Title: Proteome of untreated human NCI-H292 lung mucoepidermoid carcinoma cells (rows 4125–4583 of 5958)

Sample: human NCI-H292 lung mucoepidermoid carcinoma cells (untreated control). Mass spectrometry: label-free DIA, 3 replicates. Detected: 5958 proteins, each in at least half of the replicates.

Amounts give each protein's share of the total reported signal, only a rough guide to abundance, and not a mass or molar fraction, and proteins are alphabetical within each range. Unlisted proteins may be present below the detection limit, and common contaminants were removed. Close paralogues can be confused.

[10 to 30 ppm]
ACAD8 (Isobutyryl-CoA dehydrogenase, mitochondrial)
ACAP2 (Arf-GAP with coiled-coil, ANK repeat and PH domain-containing protein 2)
ACOT4 (Peroxisomal succinyl-coenzyme A thioesterase)
ADA (Adenosine deaminase)
ADAM17 (Disintegrin and metalloproteinase domain-containing protein 17)
ADGRE5 (Adhesion G protein-coupled receptor E5)
ADIRF (Adipogenesis regulatory factor)
AFF4 (AF4/FMR2 family member 4)
AFG2B (ATPase family gene 2 protein homolog B)
AGFG2 (Arf-GAP domain and FG repeat-containing protein 2)
AHCYL2 (Adenosylhomocysteinase 3)
AKAP1 (A-kinase anchor protein 1, mitochondrial)
AKAP10 (A-kinase anchor protein 10, mitochondrial)
AKAP13 (A-kinase anchor protein 13)
ALDH1L1 (Cytosolic 10-formyltetrahydrofolate dehydrogenase)
ALG1 (Chitobiosyldiphosphodolichol beta-mannosyltransferase)
ALG11 (GDP-Man:Man(3)GlcNAc(2)-PP-Dol alpha-1,2-mannosyltransferase)
ALG9 (Alpha-1,2-mannosyltransferase ALG9)
ALKBH3 (Alpha-ketoglutarate-dependent dioxygenase alkB homolog 3)
ALS2CL (ALS2 C-terminal-like protein)
AMFR (E3 ubiquitin-protein ligase AMFR)
AMPD2 (AMP deaminase 2)
ANAPC5 (Anaphase-promoting complex subunit 5)
APAF1 (Apoptotic protease-activating factor 1)
APOL2 (Apolipoprotein L2)
APP (Amyloid-beta precursor protein)
APTX (Aprataxin)
ARFRP1 (ADP-ribosylation factor-related protein 1)
ARID2 (AT-rich interactive domain-containing protein 2)
ARK2N (Protein ARK2N)
ARMC1 (Armadillo repeat-containing protein 1)
ARMH3 (Armadillo-like helical domain-containing protein 3)
ASCC1 (Activating signal cointegrator 1 complex subunit 1)
ASF1B (Histone chaperone ASF1B)
ATG16L1 (Autophagy-related protein 16-1)
ATP9A (Probable phospholipid-transporting ATPase IIA)
ATPAF2 (ATP synthase mitochondrial F1 complex assembly factor 2)
AURKA (Aurora kinase A)
BACC1 (BPTF-associated chromatin complex component 1)
BCS1L (Mitochondrial chaperone BCS1)
BMI1 (Polycomb complex protein BMI-1)
BRAP (BRCA1-associated protein)
BRD8 (Bromodomain-containing protein 8)
C2CD5 (C2 domain-containing protein 5)
C3 (Complement C3)
C8orf33 (UPF0488 protein C8orf33)
CA2 (Carbonic anhydrase 2)
CANT1 (Soluble calcium-activated nucleotidase 1)
CAP2 (Adenylyl cyclase-associated protein 2)
CASP2 (Caspase-2)
CAV2 (Caveolin-2)
CCDC93 (Coiled-coil domain-containing protein 93)
CCNH (Cyclin-H)
CCNY (Cyclin-Y)
CD82 (CD82 antigen)
CDK16 (Cyclin-dependent kinase 16)
CENPF (Centromere protein F)
CEP104 (Centrosomal protein of 104 kDa)
CEP295 (Centrosomal protein of 295 kDa)
CHD3 (Chromodomain-helicase-DNA-binding protein 3)
CHST14 (Carbohydrate sulfotransferase 14)
CHUK (Inhibitor of nuclear factor kappa-B kinase subunit alpha)
CIAO2B (Cytosolic iron-sulfur assembly component 2B)
CLIP2 (CAP-Gly domain-containing linker protein 2)
CMSS1 (Protein CMSS1)
CMTR1 (Cap-specific mRNA (nucleoside-2'-O-)-methyltransferase 1)
CNIH1 (Protein cornichon homolog 1)
CNNM4 (Metal transporter CNNM4)
CNOT10 (CCR4-NOT transcription complex subunit 10)
CNOT7 (CCR4-NOT transcription complex subunit 7)
COA7 (Cytochrome c oxidase assembly factor 7)
COG8 (Conserved oligomeric Golgi complex subunit 8)
COIL (Coilin)
COL7A1 (Collagen alpha-1(VII) chain)
COMMD1 (COMM domain-containing protein 1)
COX15 (Heme A synthase COX15)
CSRP2 (Cysteine and glycine-rich protein 2)
CTCF (Transcriptional repressor CTCF)
CTSA (Lysosomal protective protein)
CTU1 (Cytoplasmic tRNA 2-thiolation protein 1)
CTU2 (Cytoplasmic tRNA 2-thiolation protein 2)
CWC15 (Spliceosome-associated protein CWC15 homolog)
CYB5R4 (Cytochrome b5 reductase 4)
CYHR1 (Cysteine and histidine-rich protein 1)
DDAH2 (Putative hydrolase DDAH2)
DDX10 (Probable ATP-dependent RNA helicase DDX10)
DDX28 (Probable ATP-dependent RNA helicase DDX28)
DEGS1 (Sphingolipid delta(4)-desaturase DES1)
DHRS4 (Dehydrogenase/reductase SDR family member 4)
DHX57 (Putative ATP-dependent RNA helicase DHX57)
DIAPH3 (Protein diaphanous homolog 3)
DMRTA2 (Doublesex- and mab-3-related transcription factor A2)
DNAJB2 (DnaJ homolog subfamily B member 2)
DNAJC17 (DnaJ homolog subfamily C member 17)
DNAJC21 (DnaJ homolog subfamily C member 21)
DPCD (Protein DPCD)
DPH1 (2-(3-amino-3-carboxypropyl)histidine synthase subunit 1)
DPP7 (Dipeptidyl peptidase 2)
DSCC1 (Sister chromatid cohesion protein DCC1)
DVL1 (Segment polarity protein dishevelled homolog DVL-1)
DYM (Dymeclin)
DZIP1 (Cilium assembly protein DZIP1)
ECD (Protein ecdysoneless homolog)
EFR3A (Protein EFR3 homolog A)
EIF2AK4 (eIF-2-alpha kinase GCN2)
EIF2D (Eukaryotic translation initiation factor 2D)
ELF1 (ETS-related transcription factor Elf-1)
ELF2 (ETS-related transcription factor Elf-2)
ELOVL5 (Very long chain fatty acid elongase 5)
ELP3 (Elongator complex protein 3)
EMB (Embigin)
EMSY (BRCA2-interacting transcriptional repressor EMSY)
ENSA (Alpha-endosulfine)
EPB41L5 (Band 4.1-like protein 5)
EPHA2 (Ephrin type-A receptor 2)
EPHB2 (Ephrin type-B receptor 2)
EPHB4 (Ephrin type-B receptor 4)
ERC2/ERC1 (ERC protein 2)
ESF1 (ESF1 homolog)
ESRRA (Steroid hormone receptor ERR1)
EZH2 (Histone-lysine N-methyltransferase EZH2)
FAHD2A (Oxaloacetate tautomerase FAHD2A, mitochondrial)
FAM107B (Protein FAM107B)
FAM136A (Protein FAM136A)
FAM184A (Protein FAM184A)
FAM20B (Glycosaminoglycan xylosylkinase)
FAM76B (Protein FAM76B)
FAM8A1 (Protein FAM8A1)
FAT1 (Protocadherin Fat 1)
FCF1 (rRNA-processing protein FCF1 homolog)
FHL1 (Four and a half LIM domains protein 1)
FHL3 (Four and a half LIM domains protein 3)
FPGT (Fucose-1-phosphate guanylyltransferase)
FTH1 (Ferritin heavy chain)
GAB1 (GRB2-associated-binding protein 1)
GALK2 (N-acetylgalactosamine kinase)
GALNT5 (Polypeptide N-acetylgalactosaminyltransferase 5)
GAN (Gigaxonin)
GATB (Glutamyl-tRNA(Gln) amidotransferase subunit B, mitochondrial)
GCC1 (GRIP and coiled-coil domain-containing protein 1)
GDAP1 (Ganglioside-induced differentiation-associated protein 1)
GFER (FAD-linked sulfhydryl oxidase ALR)
GGA1 (ADP-ribosylation factor-binding protein GGA1)
GLE1 (mRNA export factor GLE1)
GLRX2 (Glutaredoxin-2, mitochondrial)
GNA15 (Guanine nucleotide-binding protein subunit alpha-15)
GNPAT (Dihydroxyacetone phosphate acyltransferase)
GOLGA5 (Golgin subfamily A member 5)
GOLM2 (Protein GOLM2)
GPC1 (Glypican-1)
GPN3 (GPN-loop GTPase 3)
GPR89A/GPR89B (Golgi pH regulator A)
GRIPAP1 (GRIP1-associated protein 1)
GTF2E2 (Transcription initiation factor IIE subunit beta)
HCAR2 (Hydroxycarboxylic acid receptor 2)
HDAC6 (Protein deacetylase HDAC6)
HEATR5A (HEAT repeat-containing protein 5A)
HEATR6 (HEAT repeat-containing protein 6)
HELZ (Probable helicase with zinc finger domain)
HERC2 (E3 ubiquitin-protein ligase HERC2)
HFE (Hereditary hemochromatosis protein)
HIKESHI (Protein Hikeshi)
HLCS (Biotin--protein ligase)
HMG20A (High mobility group protein 20A)
HOOK1 (Protein Hook homolog 1)
HS1BP3 (HCLS1-binding protein 3)
HSF1 (Heat shock factor protein 1)
HTT (Huntingtin)
HUS1 (Checkpoint protein HUS1)
IFIT1 (Antiviral innate immune response effector IFIT1)
IFIT2 (Interferon-induced protein with tetratricopeptide repeats 2)
IKBKG (NF-kappa-B essential modulator)
INTS14 (Integrator complex subunit 14)
INTS5 (Integrator complex subunit 5)
INTS9 (Integrator complex subunit 9)
IPO13 (Importin-13)
IPO8 (Importin-8)
IQGAP3 (Ras GTPase-activating-like protein IQGAP3)
IRS1 (Insulin receptor substrate 1)
IRX2 (Iroquois-class homeodomain protein IRX-2)
ITGB5 (Integrin beta-5)
ITM2B (Integral membrane protein 2B)
KEAP1 (Kelch-like ECH-associated protein 1)
KHDC4 (KH homology domain-containing protein 4)
KIF11 (Kinesin-like protein KIF11)
KIF14 (Kinesin-like protein KIF14)
KIF21A (Kinesin-like protein KIF21A)
KIF3A (Kinesin-like protein KIF3A)
KNOP1 (Lysine-rich nucleolar protein 1)
KTI12 (Protein KTI12 homolog)
L1CAM (Neural cell adhesion molecule L1)
LAGE3 (EKC/KEOPS complex subunit LAGE3)
LDLR (Low-density lipoprotein receptor)
LENG9 (Leukocyte receptor cluster member 9)
LHPP (Phospholysine phosphohistidine inorganic pyrophosphate phosphatase)
LIMK2 (LIM domain kinase 2)
LONP2 (Lon protease homolog 2, peroxisomal)
LPGAT1 (Acyl-CoA:lysophosphatidylglycerol acyltransferase 1)
LRP1 (Prolow-density lipoprotein receptor-related protein 1)
LRRC41 (Leucine-rich repeat-containing protein 41)
LSM7 (U6 snRNA-associated Sm-like protein LSm7)
LYRM7 (Complex III assembly factor LYRM7)
LZTFL1 (Leucine zipper transcription factor-like protein 1)
MADD (MAP kinase-activating death domain protein)
MALT1 (Mucosa-associated lymphoid tissue lymphoma translocation protein 1)
MAN2C1 (Alpha-mannosidase 2C1)
MAP3K2 (Mitogen-activated protein kinase kinase kinase 2)
MAP7D3 (MAP7 domain-containing protein 3)
MAPK9 (Mitogen-activated protein kinase 9)
MAPKAP1 (Target of rapamycin complex 2 subunit MAPKAP1)
MAPKAPK2 (MAP kinase-activated protein kinase 2)
MAPKAPK3 (MAP kinase-activated protein kinase 3)
MAU2 (MAU2 chromatid cohesion factor homolog)
MAX (Protein max)
MB21D2 (Nucleotidyltransferase MB21D2)
MCM10 (Protein MCM10 homolog)
MED19 (Mediator of RNA polymerase II transcription subunit 19)
MED23 (Mediator of RNA polymerase II transcription subunit 23)
MED4 (Mediator of RNA polymerase II transcription subunit 4)
METTL15 (12S rRNA N(4)-cytidine methyltransferase METTL15)
MIA2 (Melanoma inhibitory activity protein 2)
MICALL2 (MICAL-like protein 2)
MICU1 (Calcium uptake protein 1, mitochondrial)
MIF4GD (MIF4G domain-containing protein)
MIOS (GATOR2 complex protein MIOS)
MPC2 (Mitochondrial pyruvate carrier 2)
MPDZ (Multiple PDZ domain protein)
MPP7 (MAGUK p55 subfamily member 7)
MRM3 (rRNA methyltransferase 3, mitochondrial)
MRPL35 (Large ribosomal subunit protein bL35m)
MRPL42 (Large ribosomal subunit protein mL42)
MRPL51 (Large ribosomal subunit protein mL51)
MSRA (Mitochondrial peptide methionine sulfoxide reductase)
MT-ND5 (NADH-ubiquinone oxidoreductase chain 5)
MTCL2 (Microtubule cross-linking factor 2)
MTM1 (Myotubularin)
MTMR1 (Phosphatidylinositol-3-phosphate phosphatase MTMR1)
MTOR (Serine/threonine-protein kinase mTOR)
MTR (Methionine synthase)
MUC4 (Mucin-4)
MYL6B (Myosin light chain 6B)
NAA30 (N-alpha-acetyltransferase 30)
NAGA (Alpha-N-acetylgalactosaminidase)
NAV2 (Neuron navigator 2)
NAV3/NAV2 (Neuron navigator 3)
NAXD (ATP-dependent (S)-NAD(P)H-hydrate dehydratase)
NCK2 (Cytoplasmic protein NCK2)
NDE1 (Nuclear distribution protein nudE homolog 1)
NDUFA6 (NADH dehydrogenase [ubiquinone] 1 alpha subcomplex subunit 6)
NDUFAF4 (NADH dehydrogenase [ubiquinone] 1 alpha subcomplex assembly factor 4)
NEPRO (Nucleolus and neural progenitor protein)
NEXN (Nexilin)
NFATC2IP (NFATC2-interacting protein)
NHERF2 (Na(+)/H(+) exchange regulatory cofactor NHE-RF2)
NISCH (Nischarin)
NLRP2 (NACHT, LRR and PYD domains-containing protein 2)
NMT2 (Glycylpeptide N-tetradecanoyltransferase 2)
NOL8 (Nucleolar protein 8)
NPC1 (NPC intracellular cholesterol transporter 1)
NSMCE1 (Non-structural maintenance of chromosomes element 1 homolog)
NSUN5 (28S rRNA (cytosine-C(5))-methyltransferase)
NT5C (5'(3')-deoxyribonucleotidase, cytosolic type)
NUCB2 (Nucleobindin-2)
NUP42 (Nucleoporin NUP42)
OPA3 (Optic atrophy 3 protein)
ORC2 (Origin recognition complex subunit 2)
OS9 (Protein OS-9)
OSBPL2 (Oxysterol-binding protein-related protein 2)
PAK4 (Serine/threonine-protein kinase PAK 4)
PAPSS2 (Bifunctional 3'-phosphoadenosine 5'-phosphosulfate synthase 2)
PARG (Poly(ADP-ribose) glycohydrolase)
PBXIP1 (Pre-B-cell leukemia transcription factor-interacting protein 1)
PCDH1 (Protocadherin-1)
PDE5A (cGMP-specific 3',5'-cyclic phosphodiesterase)
PEF1 (Peflin)
PEX1 (Peroxisomal ATPase PEX1)
PFKFB3 (6-phosphofructo-2-kinase/fructose-2,6-bisphosphatase 3)
PGLS (6-phosphogluconolactonase)
PHF14 (PHD finger protein 14)
PHF3 (PHD finger protein 3)
PHKG2 (Phosphorylase b kinase gamma catalytic chain, liver/testis isoform)
PHYH (Phytanoyl-CoA dioxygenase, peroxisomal)
PLBD2 (Putative phospholipase B-like 2)
PLEKHA1 (Pleckstrin homology domain-containing family A member 1)
PLEKHA2 (Pleckstrin homology domain-containing family A member 2)
PNPLA4 (Patatin-like phospholipase domain-containing protein 4)
POLA1 (DNA polymerase alpha catalytic subunit)
POLR1D (DNA-directed RNA polymerases I and III subunit RPAC2)
POLR1F (DNA-directed RNA polymerase I subunit RPA43)
POLR1H (DNA-directed RNA polymerase I subunit RPA12)
POLRMT (DNA-directed RNA polymerase, mitochondrial)
PPIP5K2 (Inositol hexakisphosphate and diphosphoinositol-pentakisphosphate kinase 2)
PPOX (Protoporphyrinogen oxidase)
PPP4R3B (Serine/threonine-protein phosphatase 4 regulatory subunit 3B)
PRKAB1 (5'-AMP-activated protein kinase subunit beta-1)
PRKAR1B (cAMP-dependent protein kinase type I-beta regulatory subunit)
PRKD3/PRKD2 (Serine/threonine-protein kinase D3)
PRMT7 (Protein arginine N-methyltransferase 7)
PRNP (Major prion protein)
PRORP (Mitochondrial ribonuclease P catalytic subunit)
PTAR1 (Protein prenyltransferase alpha subunit repeat-containing protein 1)
PTDSS2 (Phosphatidylserine synthase 2)
PTGS2 (Prostaglandin G/H synthase 2)
PTPMT1 (Phosphatidylglycerophosphatase and protein-tyrosine phosphatase 1)
PUDP (Pseudouridine-5'-phosphatase)
QTRT2 (Queuine tRNA-ribosyltransferase accessory subunit 2)
RAB12 (Ras-related protein Rab-12)
RAB33B (Ras-related protein Rab-33B)
RAD1 (Cell cycle checkpoint protein RAD1)
RAD18 (E3 ubiquitin-protein ligase RAD18)
RAF1 (RAF proto-oncogene serine/threonine-protein kinase)
RALGAPB (Ral GTPase-activating protein subunit beta)
RANBP9 (Ran-binding protein 9)
RARS2 (Probable arginine--tRNA ligase, mitochondrial)
RBM19 (Probable RNA-binding protein 19)
RBM5 (RNA-binding protein 5)
RBM7 (RNA-binding protein 7)
RBP7 (Retinoid-binding protein 7)
REPIN1 (DNA-binding protein REPIN1)
REXO4 (RNA exonuclease 4)
RFTN1 (Raftlin)
RGPD5 (RANBP2-like and GRIP domain-containing protein 5/6)
RHBDF2 (Inactive rhomboid protein 2)
RHOT1 (Mitochondrial Rho GTPase 1)
RIGI (Antiviral innate immune response receptor RIG-I)
RIOK3 (Serine/threonine-protein kinase RIO3)
RIOX2 (Ribosomal oxygenase 2)
RMDN3 (Regulator of microtubule dynamics protein 3)
RND3 (Rho-related GTP-binding protein RhoE)
RPP38 (Ribonuclease P protein subunit p38)
RPS6KB1 (Ribosomal protein S6 kinase beta-1)
RSBN1L (Lysine-specific demethylase RSBN1L)
RUFY2 (RUN and FYVE domain-containing protein 2)
RYBP (RING1 and YY1-binding protein)
SCAF1 (Splicing factor, arginine/serine-rich 19)
SCFD2 (Sec1 family domain-containing protein 2)
SDC1 (Syndecan-1)
SDE2 (Splicing regulator SDE2)
SDF4 (45 kDa calcium-binding protein)
SELENBP1 (Methanethiol oxidase)
SELENOO (Protein adenylyltransferase SelO, mitochondrial)
SELENOS (Selenoprotein S)
SEMA3B (Semaphorin-3B)
SERPINB13 (Serpin B13)
SETDB1 (Histone-lysine N-methyltransferase SETDB1)
SGPP1 (Sphingosine-1-phosphate phosphatase 1)
SH3D19 (SH3 domain-containing protein 19)
SHROOM3 (Protein Shroom3)
SIGIRR (Single Ig IL-1-related receptor)
SIRPA (Tyrosine-protein phosphatase non-receptor type substrate 1)
SLC29A3 (Equilibrative nucleoside transporter 3)
SLC30A9 (Proton-coupled zinc antiporter SLC30A9, mitochondrial)
SLC33A1 (Acetyl-coenzyme A transporter 1)
SLC35F6 (Solute carrier family 35 member F6)
SLC38A1 (Sodium-coupled neutral amino acid symporter 1)
SLC4A7 (Sodium bicarbonate cotransporter 3)
SLC67A1 (Solute carrier family 67 member A1)
SLFN11 (Schlafen family member 11)
SLFN13/SLFN11 (Schlafen family member 13)
SMAD4 (Mothers against decapentaplegic homolog 4)
SMARCA4 (SWI/SNF-related matrix-associated actin-dependent regulator of chromatin subfamily A member 4)
SMC5 (Structural maintenance of chromosomes protein 5)
SNIP1 (Smad nuclear-interacting protein 1)
SNX15 (Sorting nexin-15)
SPRYD7 (SPRY domain-containing protein 7)
ST3GAL4 (CMP-N-acetylneuraminate-beta-galactosamide-alpha-2,3-sialyltransferase 4)
STAG1 (Cohesin subunit SA-1)
STK11IP (Serine/threonine-protein kinase 11-interacting protein)
STK4 (Serine/threonine-protein kinase 4)
STX18 (Syntaxin-18)
STXBP1 (Syntaxin-binding protein 1)
STXBP5 (Syntaxin-binding protein 5)
SUDS3 (Sin3 histone deacetylase corepressor complex component SDS3)
SUPT4H1 (Transcription elongation factor SPT4)
SURF2 (Surfeit locus protein 2)
SUSD2 (Sushi domain-containing protein 2)
SYNRG (Synergin gamma)
TAF6 (Transcription initiation factor TFIID subunit 6)
TAF6L (TAF6-like RNA polymerase II p300/CBP-associated factor-associated factor 65 kDa subunit 6L)
TAF7 (Transcription initiation factor TFIID subunit 7)
TARBP2 (RISC-loading complex subunit TARBP2)
TASOR (Protein TASOR)
TBC1D23 (TBC1 domain family member 23)
TBC1D24 (TBC1 domain family member 24)
TBCK (TBC domain-containing protein kinase-like protein)
TCAF1 (TRPM8 channel-associated factor 1)
TDRD3 (Tudor domain-containing protein 3)
TDRD7 (Tudor domain-containing protein 7)
TELO2 (Telomere length regulation protein TEL2 homolog)
THADA (tRNA (32-2'-O)-methyltransferase regulator THADA)
TIMMDC1 (Complex I assembly factor TIMMDC1, mitochondrial)
TJP3 (Tight junction protein ZO-3)
TM7SF3 (Transmembrane 7 superfamily member 3)
TMED3 (Transmembrane emp24 domain-containing protein 3)
TMEM115 (Transmembrane protein 115)
TMEM223 (Transmembrane protein 223)
TMEM237 (Transmembrane protein 237)
TMEM63B (Mechanosensitive cation channel TMEM63B)
TMUB2 (Transmembrane and ubiquitin-like domain-containing protein 2)
TOP2A (DNA topoisomerase 2-alpha)
TOX4 (TOX high mobility group box family member 4)
TP53BP2 (Apoptosis-stimulating of p53 protein 2)
TPBG (Trophoblast glycoprotein)
TRAF6 (TNF receptor-associated factor 6)
TRAPPC13 (Trafficking protein particle complex subunit 13)
TRAPPC9 (Trafficking protein particle complex subunit 9)
TRIM32 (E3 ubiquitin-protein ligase TRIM32)
TRIM33 (E3 ubiquitin-protein ligase TRIM33)
TRIM5 (Tripartite motif-containing protein 5)
TRMT6 (tRNA (adenine(58)-N(1))-methyltransferase non-catalytic subunit TRM6)
TSPYL1 (Testis-specific Y-encoded-like protein 1)
TSPYL5 (Testis-specific Y-encoded-like protein 5)
TSR3 (18S rRNA aminocarboxypropyltransferase)
TTI1 (TELO2-interacting protein 1 homolog)
TXNIP (Thioredoxin-interacting protein)
TXNL4A (Thioredoxin-like protein 4A)
TYSND1 (Peroxisomal leader peptide-processing protease)
UBL4A (Ubiquitin-like protein 4A)
UBP1 (Upstream-binding protein 1)
UHRF2 (E3 ubiquitin-protein ligase UHRF2)
UIMC1 (BRCA1-A complex subunit RAP80)
ULBP2 (UL16-binding protein 2)
UPF2 (Regulator of nonsense transcripts 2)
UQCC2 (Ubiquinol-cytochrome c reductase complex assembly factor 2)
USE1 (Vesicle transport protein USE1)
USP22 (Ubiquitin carboxyl-terminal hydrolase 22)
USP4 (Ubiquitin carboxyl-terminal hydrolase 4)
USP48 (Ubiquitin carboxyl-terminal hydrolase 48)
UTP20 (Small subunit processome component 20 homolog)
UTP25 (U3 small nucleolar RNA-associated protein 25 homolog)
VANGL1 (Vang-like protein 1)
VARS2 (Valine--tRNA ligase, mitochondrial)
VIRMA (Protein virilizer homolog)
VPS11 (Vacuolar protein sorting-associated protein 11 homolog)
VPS16 (Vacuolar protein sorting-associated protein 16 homolog)
VPS33A (Vacuolar protein sorting-associated protein 33A)
VPS37A (Vacuolar protein sorting-associated protein 37A)
VPS50 (Syndetin)
WAC (WW domain-containing adapter protein with coiled-coil)
WDR7 (WD repeat-containing protein 7)
WDR74 (WD repeat-containing protein 74)
WLS (Protein wntless homolog)
WWC1 (Protein KIBRA)
YEATS4 (YEATS domain-containing protein 4)
YIF1B (Protein YIF1B)
YIPF6 (Protein YIPF6)
YY1 (Transcriptional repressor protein YY1)
ZBTB7A (Zinc finger and BTB domain-containing protein 7A)
ZCRB1 (Zinc finger CCHC-type and RNA-binding motif-containing protein 1)
ZFAND6 (AN1-type zinc finger protein 6)
ZFYVE16 (Zinc finger FYVE domain-containing protein 16)
ZGPAT (Zinc finger CCCH-type with G patch domain-containing protein)
ZHX1 (Zinc fingers and homeoboxes protein 1)
ZMYM3 (Zinc finger MYM-type protein 3)
ZNF24 (Zinc finger protein 24)
ZNF292 (Zinc finger protein 292)
ZNHIT2 (Zinc finger HIT domain-containing protein 2)
ZNHIT6 (Box C/D snoRNA protein 1)
ZWILCH (Protein zwilch homolog)